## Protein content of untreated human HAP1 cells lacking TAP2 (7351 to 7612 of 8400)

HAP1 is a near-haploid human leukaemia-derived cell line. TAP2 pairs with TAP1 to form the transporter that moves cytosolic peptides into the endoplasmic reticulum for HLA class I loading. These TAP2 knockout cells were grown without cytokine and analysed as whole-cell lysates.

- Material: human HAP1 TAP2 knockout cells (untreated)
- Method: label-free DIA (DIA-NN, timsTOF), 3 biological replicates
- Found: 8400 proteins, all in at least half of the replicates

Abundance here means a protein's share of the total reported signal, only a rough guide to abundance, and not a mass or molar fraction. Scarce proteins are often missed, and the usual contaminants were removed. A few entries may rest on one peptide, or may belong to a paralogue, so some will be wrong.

Protein FAM241B (FAM241B): 11 ppm; Sine oculis-binding protein homolog (SOBP): 11 ppm; X-linked retinitis pigmentosa GTPase regulator (RPGR): 11 ppm; DET1 homolog (DET1): 11 ppm; Lysophospholipid acyltransferase LPCAT4 (LPCAT4): 11 ppm; Zinc finger protein 654 (ZNF654): 11 ppm; SOSS complex subunit C (INIP): 11 ppm; Tetraspanin-15 (TSPAN15): 11 ppm; Zinc finger protein 142 (ZNF142): 11 ppm; Dual specificity protein phosphatase 7 (DUSP7): 11 ppm; RNA 2'-O-methyltransferase FBLL1 (FBLL1): 11 ppm; E3 ubiquitin-protein ligase RNF4 (RNF4): 11 ppm; Zinc finger C4H2 domain-containing protein (ZC4H2): 11 ppm; NADH-ubiquinone oxidoreductase chain 4 (MT-ND4): 11 ppm; MLX-interacting protein (MLXIP): 11 ppm; Leucine-rich repeat-containing protein 58 (LRRC58): 11 ppm; Eukaryotic translation initiation factor 5A-2 (EIF5A2): 11 ppm; Ankyrin repeat domain-containing protein 39 (ANKRD39): 11 ppm; Semaphorin-4B (SEMA4B): 11 ppm; Membrane-bound transcription factor site-1 protease (MBTPS1): 11 ppm; FXYD domain-containing ion transport regulator 6 (FXYD6): 11 ppm; MAP kinase-interacting serine/threonine-protein kinase 2 (MKNK2): 11 ppm; Integrator complex subunit 15 (INTS15): 11 ppm.
cAMP-dependent protein kinase type I-beta regulatory subunit (PRKAR1B): 11 ppm; Multiple coagulation factor deficiency protein 2 (MCFD2): 11 ppm; Lysine-specific demethylase 4D (KDM4D): 11 ppm; Pygopus homolog 2 (PYGO2): 11 ppm; NBPF family member NBPF9 (NBPF9): 11 ppm; Cadherin-10 (CDH10): 11 ppm; USP6 N-terminal-like protein (USP6NL): 11 ppm; Mitochondrial brown fat uncoupling protein 1 (UCP1): 11 ppm; Activating molecule in BECN1-regulated autophagy protein 1 (AMBRA1): 11 ppm; Mucolipin-1 (MCOLN1): 11 ppm; Insulin-like growth factor-binding protein-like 1 (IGFBPL1): 11 ppm; Integrin alpha-7 (ITGA7): 11 ppm; H(+)/Cl(-) exchange transporter 6 (CLCN6): 11 ppm; Receptor-binding cancer antigen expressed on SiSo cells (EBAG9): 11 ppm; PDZ domain-containing protein GIPC3 (GIPC3): 11 ppm; Mitochondrial S-adenosylmethionine carrier protein (SLC25A26): 11 ppm; Dynein light chain Tctex-type protein 2B (DYNLT2B): 11 ppm; E3 ubiquitin-protein ligase RNF146 (RNF146): 11 ppm; Proline-rich protein 3 (PRR3): 11 ppm; Vesicle-associated membrane protein 4 (VAMP4): 11 ppm; Discoidin, CUB and LCCL domain-containing protein 2 (DCBLD2): 11 ppm; Serine/threonine-protein kinase BRSK1 (BRSK1): 11 ppm; SH2 domain-containing adapter protein B (SHB): 11 ppm.
Synaptojanin-2 (SYNJ2): 11 ppm; LysM and putative peptidoglycan-binding domain-containing protein 3 (LYSMD3): 11 ppm; Jerky protein homolog-like (JRKL): 11 ppm; Undifferentiated embryonic cell transcription factor 1 (UTF1): 11 ppm; Bifunctional peptidase and (3S)-lysyl hydroxylase JMJD7 (JMJD7): 11 ppm; Alsin (ALS2): 11 ppm; CREB-regulated transcription coactivator 1 (CRTC1): 11 ppm; Zinc finger homeobox protein 4 (ZFHX4): 11 ppm; Fasciculation and elongation protein zeta-1 (FEZ1): 11 ppm; Zinc finger CCHC domain-containing protein 14 (ZCCHC14): 11 ppm; Discoidin, CUB and LCCL domain-containing protein 1 (DCBLD1): 11 ppm; Transmembrane protein 51 (TMEM51): 11 ppm; Tumor protein p53-inducible nuclear protein 2 (TP53INP2): 11 ppm; Prickle planar cell polarity protein 3 (PRICKLE3): 11 ppm; WW domain-containing transcription regulator protein 1 (WWTR1): 11 ppm; Suppressor of cytokine signaling 2 (SOCS2): 11 ppm; High affinity copper uptake protein 1 (SLC31A1): 11 ppm; Alpha/beta hydrolase domain-containing protein 17C (ABHD17C): 11 ppm; Protein AMN1 homolog (AMN1): 11 ppm; Pannexin-2 (PANX2): 11 ppm; NADH dehydrogenase [ubiquinone] 1 alpha subcomplex subunit 3 (NDUFA3): 11 ppm; GREB1-like protein (GREB1L): 11 ppm; TBC1 domain family member 14 (TBC1D14): 11 ppm.
Zinc finger protein with KRAB and SCAN domains 8 (ZKSCAN8): 11 ppm; Suppressor of IKBKE 1 (SIKE1): 11 ppm; Leucine repeat adapter protein 25 (FAM89B): 11 ppm; Coiled-coil domain-containing protein 77 (CCDC77): 11 ppm; Tumor protein p73 (TP73): 11 ppm; Chromodomain-helicase-DNA-binding protein 6 (CHD6): 11 ppm; Methyltransferase HEMK2 (HEMK2): 11 ppm; Formylglycine-generating enzyme (SUMF1): 11 ppm; Bifunctional heparan sulfate N-deacetylase/N-sulfotransferase 1 (NDST1): 11 ppm; Mediator of RNA polymerase II transcription subunit 9 (MED9): 11 ppm; 2-phosphoxylose phosphatase 1 (PXYLP1): 11 ppm; Transcription factor MafF (MAFF): 11 ppm; C2 domain-containing protein 3 (C2CD3): 11 ppm; Centrosomal protein of 95 kDa (CEP95): 11 ppm; Unconventional myosin-Vc (MYO5C): 11 ppm; Dual specificity protein kinase CLK4 (CLK4): 11 ppm; BCL2/adenovirus E1B 19 kDa protein-interacting protein 3 (BNIP3): 11 ppm; (Lyso)-N-acylphosphatidylethanolamine lipase (ABHD4): 11 ppm; ER degradation-enhancing alpha-mannosidase-like protein 2 (EDEM2): 11 ppm; Terminal nucleotidyltransferase 4A (TENT4A): 11 ppm; Methyl-CpG-binding domain protein 6 (MBD6): 11 ppm; Protein phosphatase 1 regulatory subunit 15B (PPP1R15B): 11 ppm; Intraflagellar transport protein 52 homolog (IFT52): 11 ppm.
Rho GTPase-activating protein 31 (ARHGAP31): 11 ppm; Protein FAM171A2 (FAM171A2): 11 ppm; Metal transporter CNNM2 (CNNM2): 11 ppm; Sodium-coupled neutral amino acid transporter 7 (SLC38A7): 11 ppm; Centromere protein Q (CENPQ): 11 ppm; Probable splicing factor YJU2B (YJU2B): 11 ppm; Vascular endothelial zinc finger 1 (VEZF1): 11 ppm; Acyl-CoA-binding domain-containing protein 7 (ACBD7): 11 ppm; Retroelement silencing factor 1 (RESF1): 11 ppm; Cdc42 effector protein 3 (CDC42EP3): 11 ppm; Zinc finger protein 184 (ZNF184): 11 ppm; DnaJ homolog subfamily C member 25 (DNAJC25): 11 ppm; Colorectal mutant cancer protein (MCC): 11 ppm; Zinc finger protein neuro-d4 (DPF1): 11 ppm; Zinc finger-containing ubiquitin peptidase 1 (ZUP1): 11 ppm; Kelch domain-containing protein 10 (KLHDC10): 11 ppm; Phosphatidate phosphatase LPIN3 (LPIN3): 11 ppm; Cryptochrome-2 (CRY2): 11 ppm; Gem-associated protein 7 (GEMIN7): 11 ppm; Selenoprotein M (SELENOM): 11 ppm; CYFIP-related Rac1 interactor A (CYRIA): 11 ppm; AKT-interacting protein (AKTIP): 11 ppm; Plexin-C1 (PLXNC1): 11 ppm.
Kinesin-like protein KIF13A (KIF13A): 11 ppm; Zinc finger protein 100 (ZNF100): 10 ppm; CREB-regulated transcription coactivator 2 (CRTC2): 10 ppm; Tubby-related protein 3 (TULP3): 10 ppm; DNA dC->dU-editing enzyme APOBEC-3F (APOBEC3F): 10 ppm; Trafficking kinesin-binding protein 1 (TRAK1): 10 ppm; Zinc transporter SLC39A7 (SLC39A7): 10 ppm; ADP-ribosyl cyclase/cyclic ADP-ribose hydrolase 2 (BST1): 10 ppm; E3 ubiquitin ligase RNF121 (RNF121): 10 ppm; Adenylate cyclase type 7 (ADCY7): 10 ppm; Nuclear receptor subfamily 5 group A member 2 (NR5A2): 10 ppm; CKLF-like MARVEL transmembrane domain-containing protein 6 (CMTM6): 10 ppm; Band 4.1-like protein 4B (EPB41L4B): 10 ppm; Inactive glycosyltransferase 25 family member 3 (CERCAM): 10 ppm; UPF0606 protein KIAA1549 (KIAA1549): 10 ppm; Zinc finger RNA-binding protein 2 (ZFR2): 10 ppm; Inhibitor of growth protein 1 (ING1): 10 ppm; COUP transcription factor 2 (NR2F2): 10 ppm; Regulator of telomere elongation helicase 1 (RTEL1): 10 ppm; DNL-type zinc finger protein (DNLZ): 10 ppm; DNA-binding protein RFX5 (RFX5): 10 ppm; Pseudouridylate synthase RPUSD4, mitochondrial (RPUSD4): 10 ppm; THAP domain-containing protein 10 (THAP10): 10 ppm.
Centromere protein R (ITGB3BP): 10 ppm; G1/S-specific cyclin-D1 (CCND1): 10 ppm; Inositol polyphosphate 1-phosphatase (INPP1): 10 ppm; Diamine oxidase [copper-containing] (AOC1): 10 ppm; Lysosomal cobalamin transporter ABCD4 (ABCD4): 10 ppm; Leucine-rich repeat and coiled-coil domain-containing protein 1 (LRRCC1): 10 ppm; Transmembrane protein 102 (TMEM102): 10 ppm; Sialidase-3 (NEU3): 10 ppm; Protein phosphatase PTC7 homolog (PPTC7): 10 ppm; Dual specificity protein phosphatase 14 (DUSP14): 10 ppm; Protein WWC3 (WWC3): 10 ppm; Double C2-like domain-containing protein alpha (DOC2A): 10 ppm; Tyrosine-protein kinase Fyn (FYN): 10 ppm; Calcineurin subunit B type 1 (PPP3R1): 10 ppm; Tigger transposable element-derived protein 1 (TIGD1): 10 ppm; BSD domain-containing protein 1 (BSDC1): 10 ppm; Protein FAM210A (FAM210A): 10 ppm; Homeobox protein aristaless-like 4 (ALX4): 10 ppm; Hsp90 co-chaperone Cdc37-like 1 (CDC37L1): 10 ppm; Homeobox protein Hox-A11 (HOXA11): 10 ppm; Protein LTO1 homolog (LTO1): 10 ppm; Major facilitator superfamily domain-containing protein 8 (MFSD8): 10 ppm; Phosphatidate phosphatase LPIN2 (LPIN2): 10 ppm.
MAP/microtubule affinity-regulating kinase 4 (MARK4): 10 ppm; Tetratricopeptide repeat protein 7A (TTC7A): 10 ppm; Asparagine synthetase domain-containing protein 1 (ASNSD1): 10 ppm; Ubiquitin carboxyl-terminal hydrolase 54 (USP54): 10 ppm; Palmitoyltransferase ZDHHC3 (ZDHHC3): 10 ppm; Phospholipid scramblase 3 (PLSCR3): 10 ppm; Cingulin-like protein 1 (CGNL1): 10 ppm; Axin-1 (AXIN1): 10 ppm; Coiled-coil domain-containing protein 28A (CCDC28A): 10 ppm; [Pyruvate dehydrogenase (acetyl-transferring)] kinase isozyme 2, mitochondrial (PDK2): 10 ppm; Interferon-induced transmembrane protein 1 (IFITM1): 10 ppm; Winged helix repair factor 1 (WHR1): 10 ppm; Solute carrier family 35 member E2B (SLC35E2B): 10 ppm; Mitoguardin 1 (MIGA1): 10 ppm; Proton-coupled zinc antiporter SLC30A5 (SLC30A5): 10 ppm; BTB/POZ domain-containing protein KCTD21 (KCTD21): 10 ppm; Glypican-2 (GPC2): 10 ppm; Ubiquitin carboxyl-terminal hydrolase 30 (USP30): 10 ppm; Testis-specific Y-encoded protein 2 (TSPY2/TSPY3/TSPY4/…): 10 ppm; DENN domain-containing protein 2B (DENND2B): 9.9 ppm; Cadherin EGF LAG seven-pass G-type receptor 1 (CELSR1): 9.9 ppm; UDP-glucuronic acid decarboxylase 1 (UXS1): 9.9 ppm; Cysteine-rich protein 2 (CRIP2): 9.9 ppm.
Anaphase-promoting complex subunit 11 (ANAPC11): 9.9 ppm; Protein DOP1A (DOP1A): 9.9 ppm; Malignant fibrous histiocytoma-amplified sequence 1 (MFHAS1): 9.9 ppm; Zinc finger CCCH domain-containing protein 6 (ZC3H6): 9.9 ppm; COMM domain-containing protein 7 (COMMD7): 9.9 ppm; NADH-ubiquinone oxidoreductase chain 5 (MT-ND5): 9.9 ppm; Pleckstrin homology domain-containing family G member 4B (PLEKHG4B): 9.9 ppm; Nucleotide sugar transporter SLC35D2 (SLC35D2): 9.9 ppm; Sestrin-3 (SESN3): 9.9 ppm; Delta-sarcoglycan (SGCD): 9.9 ppm; Thiosulfate sulfurtransferase/rhodanese-like domain-containing protein 2 (TSTD2): 9.8 ppm; Neutral cholesterol ester hydrolase 1 (NCEH1): 9.8 ppm; Transcription factor IIIA (GTF3A): 9.8 ppm; Very long chain fatty acid elongase 7 (ELOVL7): 9.8 ppm; Diacylglycerol kinase eta (DGKH): 9.8 ppm; F-box/LRR-repeat protein 3 (FBXL3): 9.8 ppm; von Hippel-Lindau disease tumor suppressor (VHL): 9.8 ppm; Nucleolar protein 4-like (NOL4L): 9.8 ppm; Cerebral cavernous malformations 2 protein (CCM2): 9.8 ppm; Ephrin-A3 (EFNA3): 9.8 ppm; Cyclin-dependent kinase 2-associated protein 1 (CDK2AP1): 9.8 ppm; Nuclear factor of activated T-cells, cytoplasmic 2 (NFATC2): 9.8 ppm; GPI alpha-1,4-mannosyltransferase I, catalytic subunit (PIGM): 9.8 ppm.
Protein FAM193B (FAM193B): 9.8 ppm; Cocaine esterase (CES2): 9.8 ppm; UPF0669 protein C6orf120 (C6orf120): 9.8 ppm; Zinc finger protein 114 (ZNF114): 9.8 ppm; Methyl-CpG-binding domain protein 4 (MBD4): 9.8 ppm; Thialysine N-epsilon-acetyltransferase (SAT2): 9.8 ppm; Adenosylhomocysteinase 3 (AHCYL2): 9.7 ppm; E3 ubiquitin-protein ligase rififylin (RFFL): 9.7 ppm; Glutathione S-transferase Mu 4 (GSTM4): 9.7 ppm; Ubiquitin carboxyl-terminal hydrolase MINDY-2 (MINDY2): 9.7 ppm; Ubinuclein-2 (UBN2): 9.7 ppm; F-box only protein 33 (FBXO33): 9.7 ppm; Fanconi anemia group F protein (FANCF): 9.7 ppm; GATOR1 complex protein DEPDC5 (DEPDC5): 9.7 ppm; CBY1-interacting BAR domain-containing protein 1 (CIBAR1): 9.7 ppm; Small ribosomal subunit protein uS14m (MRPS14): 9.7 ppm; NGFI-A-binding protein 1 (NAB1): 9.7 ppm; Ubiquitin-conjugating enzyme E2 D2 (UBE2D2): 9.7 ppm; Actin-related protein 3B (ACTR3B): 9.6 ppm; Opioid growth factor receptor-like protein 1 (OGFRL1): 9.6 ppm; Carbohydrate sulfotransferase 3 (CHST3): 9.6 ppm; Cyclic AMP-dependent transcription factor ATF-2 (ATF2): 9.6 ppm; Nucleoside diphosphate phosphatase ENTPD5 (ENTPD5): 9.6 ppm.
Polycomb group RING finger protein 2 (PCGF2): 9.6 ppm; Sarcoplasmic/endoplasmic reticulum calcium ATPase 3 (ATP2A3): 9.6 ppm; Apoptosis-stimulating of p53 protein 1 (PPP1R13B): 9.6 ppm; BLOC-1-related complex subunit 7 (BORCS7): 9.6 ppm; CCAAT/enhancer-binding protein gamma (CEBPG): 9.6 ppm; Uronyl 2-sulfotransferase (UST): 9.6 ppm; 4-aminobutyrate aminotransferase, mitochondrial (ABAT): 9.6 ppm; NADH dehydrogenase [ubiquinone] flavoprotein 3, mitochondrial (NDUFV3): 9.6 ppm; Probable RNA/DNA demethylase ALKBH6 (ALKBH6): 9.6 ppm; Growth arrest-specific protein 6 (GAS6): 9.6 ppm; Pecanex-like protein 3 (PCNX3): 9.6 ppm; Calmin (CLMN): 9.6 ppm; GDP-fucose protein O-fucosyltransferase 4 (FUT11): 9.6 ppm; Bone morphogenetic protein receptor type-2 (BMPR2): 9.5 ppm; Clusterin-associated protein 1 (CLUAP1): 9.5 ppm; Transcription elongation factor A protein 2 (TCEA2): 9.5 ppm; KiSS-1 receptor (KISS1R): 9.5 ppm; Regulator of nonsense transcripts 3A (UPF3A): 9.5 ppm; Apoptosis regulatory protein Siva (SIVA1): 9.5 ppm; SANT and BTB domain regulator of class switch recombination (SANBR): 9.5 ppm; F-box only protein 44 (FBXO44): 9.5 ppm; Proline-rich protein 14 (PRR14): 9.5 ppm; Pentatricopeptide repeat-containing protein 2, mitochondrial (PTCD2): 9.5 ppm.
Prostate tumor-overexpressed gene 1 protein (PTOV1): 9.5 ppm; Sphingomyelin phosphodiesterase (SMPD1): 9.5 ppm; Coiled-coil domain-containing protein 85B (CCDC85B): 9.5 ppm; Carbonic anhydrase 5B, mitochondrial (CA5B): 9.4 ppm; Ubiquitin-conjugating enzyme E2 Q2 (UBE2Q2): 9.4 ppm; Inactive rhomboid protein 2 (RHBDF2): 9.4 ppm; ADP-ribosylation factor 3 (ARF3): 9.4 ppm; Biogenesis of lysosome-related organelles complex 1 subunit 5 (BLOC1S5): 9.4 ppm; Coiled-coil-helix-coiled-coil-helix domain-containing protein 7 (CHCHD7): 9.4 ppm.